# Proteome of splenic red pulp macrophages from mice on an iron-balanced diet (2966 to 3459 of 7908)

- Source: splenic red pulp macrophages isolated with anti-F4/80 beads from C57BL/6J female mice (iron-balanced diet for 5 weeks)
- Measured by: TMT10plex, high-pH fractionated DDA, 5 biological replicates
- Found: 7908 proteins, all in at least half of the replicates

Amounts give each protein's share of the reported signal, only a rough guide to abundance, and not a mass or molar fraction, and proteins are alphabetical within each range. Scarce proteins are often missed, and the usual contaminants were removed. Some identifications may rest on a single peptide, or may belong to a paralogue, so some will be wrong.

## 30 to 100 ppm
- A0A075B5J3 Protein Trbc1
- Abcb1a
- Abcc4
- Abhd11
- Abi1
- Acot8
- Acox1
- Actr1a
- Adcy7
- Agpat2
- Aim1
- Aim2
- Aldoc
- Amacr
- Anapc5
- Ankmy2
- Ankzf1
- Ano10
- Ap3s1
- Ap4b1
- Apoa1
- Arf4
- Arhgap18
- Arl3
- Arl6ip6
- Arl8a
- Arl8b
- Armc10
- Armc9
- Armh3
- Arsa
- Ascc1
- Ass1
- Atad2b
- Atg2b
- Atg5
- Atox1
- Atp2b4
- Bax
- Bcas3
- Bccip
- Bckdha
- Bcs1l
- Bicd2
- Birc2
- Bltp2
- Bmx
- Brap
- Brd3
- Brd8
- Brox
- Btd
- C4b
- Ca1
- Ca2
- Calhm6
- Camk4
- Cars2
- Ccdc124
- Cd3d
- Cdc27
- Cdk6
- Cdkal1
- Celf1
- Ces2g
- Cfap20
- Chd1l
- Chd2
- Chmp1b2
- Chmp5
- Chuk
- Ciao1
- Cit
- Clns1a
- Clptm1l
- Clpx
- Cltb
- Cnot11
- Cntrl
- Coch
- Cog3
- Commd3
- Commd7
- Coq6
- Crebbp
- Creg1
- Csnk2a2
- Ctbp1
- Ctu2
- Cul4a
- Cxxc1
- Cyp51a1
- Daam1
- Dap3
- Dbi
- Dck
- Dcp1a
- Dctn5
- Dctn6
- Dcxr
- Ddx20
- Ddx31
- Ddx41
- Ddx54
- Ddx55
- Dennd4c
- Dennd6a
- Dfna5
- Dhx57
- Dimt1
- Dna2
- Dok3
- Dph5
- Dpy19l1
- Dyrk1a
- Ebna1bp2
- Eef1akmt2
- Ehd3
- Eif2b2
- Eif2b4
- Eif2d
- Eif4e3
- Eogt
- Epb41l1
- Epn1
- Ercc4
- Ercc6l
- Erh
- Eri1
- F6QL70 Protein Gm17669
- Fah
- Fam32a
- Fam76b
- Fanci
- Fbxo3
- Fer
- Fgl2
- Fhip2a
- Fhl3
- Flad1
- Flot1
- Fnta
- Foxred1
- Frmd4b
- Fsip2
- Gabpb2
- Galc
- Galm
- Gbp5
- Gdpd1
- Gfus
- Ghitm
- Gipc1
- Gk
- Glmn
- Gm15800
- Gm5483
- Gmpr
- Gnai3
- Gnaq
- Gpld1
- Gramd4
- Gsap
- Gsta4
- Gtf2a1
- Gtf2a2
- Gtf2f2
- H1-5
- H2-DMb1
- H2-Oa
- Haao
- Hbs1l
- Hccs
- Heatr5a
- Herc2
- Hint1
- Hist2h3b
- Hmgb3
- Hps6
- Hspbap1
- Htra2
- Icam1
- Ikzf3
- Inpp4a
- Inpp4b
- Ints14
- Ints5
- Ints9
- Isg15
- Isy1
- Itgb7
- Itpkb
- Jmjd1c
- Khdrbs1
- Khk
- Kif2c
- Kif3c
- Kmt2d
- L2hgdh
- Lamtor2
- Las1l
- Ldah
- Ldhal6b
- Ldlrap1
- Lmbrd2
- Lpcat3
- Lrch1
- Lrch3
- Lrg1
- Lrmp
- Lsm12
- Lsm6
- Maea
- Maip1
- Manf
- Map2k2
- Map3k3
- Map3k4
- Mapk7
- Mapkapk2
- Mapkapk3
- Mcm3ap
- Mcmbp
- Mcu
- Mdp1
- Mecr
- Med1
- Med12
- Med16
- Med20
- Mettl14
- Mettl26
- Mettl3
- Mgat1
- Mgst1
- Mib1
- Micu2
- Mios
- Mipep
- Mkln1
- Mlh1
- Mmp25
- Mocs3
- Morc2a
- Mphosph8
- Mrpl39
- Mrps2
- Mrps22
- Mrtfb
- Msh3
- Nars2
- Nav1
- Ncapd3
- Ncbp2
- Ncoa2
- Ndufb11
- Ndufb9
- Ndufs6
- Ndufv2
- Nek7
- Nhsl2
- Nin
- Nipsnap1
- Nlrc4
- Nmd3
- Nmt2
- Noc3l
- Nol11
- Npm3
- Nr2c2
- Nr3c1
- Nsrp1
- Nudcd2
- Nudt21
- Nup58
- Nutf2
- Obfc1
- Ocrl
- Optn
- Otulin
- Oxa1l
- Oxsm
- P10404
- Parp10
- Parp4
- Pcm1
- Pcx
- Pdap1
- Pdzd8
- Pecr
- Pelp1
- Pet2
- Pfdn1
- Pggt1b
- Pgk2
- Phax
- Phf2
- Phf23
- Phka2
- Pi4kb
- Piezo1
- Pik3ap1
- Pitpnc1
- Pkn2
- Plod3
- Plxnc1
- Poglut1
- Poldip2
- Poldip3
- Polr3b
- Polr3c
- Ppie
- Ppp2r5d
- Prdx3
- Prkra
- Prpf38a
- Prune1
- Psmb5
- Psme3
- Psph
- Pstpip2
- Pum2
- Pus3
- Pxk
- Rab21
- Rab29
- Rab31
- Rab37
- Rala
- Ralb
- Rasa2
- Rbks
- Rbm45
- Rcl1
- Rcn2
- Rcor1
- Relb
- Rexo2
- Rfc3
- Rhot1
- Rmdn3
- Rnf114
- Rnf14
- Rpe
- Rpl32
- Rprd2
- Rps15
- Rps6kc1
- Rrp1
- Rsrc1
- Rtn4
- Rtn4ip1
- Rtraf
- Runx3
- Rwdd1
- S100a11
- S100a4
- Saraf
- Sash1
- Scamp2
- Scrn2
- Sec11c
- Sec24a
- Selenoh
- Selenoo
- Sema4a
- Serpine2
- Setd7
- Sf3b4
- Sgpp1
- Sgta
- Shoc2
- Slc17a5
- Slc25a10
- Slc25a35
- Slc30a7
- Slc43a2
- Slc7a5
- Smap1
- Smarce1
- Smg6
- Smg8
- Smyd5
- Snrpb2
- Snrpg
- Sntb1
- Snx18
- Snx29
- Spen
- Spg20
- Spg21
- Srgap2
- Stab2
- Stam2
- Steap3
- Stk26
- Stmn2
- Ston2
- Sts
- Stx8
- Sun1
- Syne3
- Tacc1
- Taf3
- Taf5l
- Taf6
- Taok1
- Tatdn1
- Tbc1d10b
- Tbc1d17
- Tbc1d22a
- Tbc1d5
- Tdrd7
- Tdrkh
- Tex10
- Tex264
- Tfip11
- Thoc6
- Thy1
- Tifa
- Timd4
- Tjp1
- Tln2
- Tlr3
- Tm7sf3
- Tmcc2
- Tmed4
- Tmem11
- Tmem209
- Tmppe
- Tnik
- Tomm34
- Top3b
- Tor1b
- Tpd52
- Tpp1
- Traf3
- Traf3ip2
- Traf5
- Trappc13
- Trex1
- Trim26
- Trim33
- Trip13
- Trp53i11
- Ttc14
- Ttc39b
- Ttn
- Tubg1
- Tut1
- Twistnb
- U2af1
- Uba5
- Ube2i
- Ublcp1
- Ubxn1
- Ubxn4
- Uchl3
- Ufc1
- Uimc1
- Unc119b
- Upf3b
- Urb1
- Urb2
- Usp16
- Utp23
- Vamp3
- Vamp7
- Vapa
- Vars2
- Vbp1
- Vps26c
- Vps51
- Wbp2
- Wbp4
- Wdr12
- Wdr18
- Wdr36
- Wdr4
- Wdr55
- Wdr7
- Wdr75
- Wdr77
- Xiap
- Xpo4
- Xpot
- Yeats4
- Ylpm1
- Ythdf2
- Zdhhc13
- Zfyve1
- Zmym2
- Znf451
- Znf740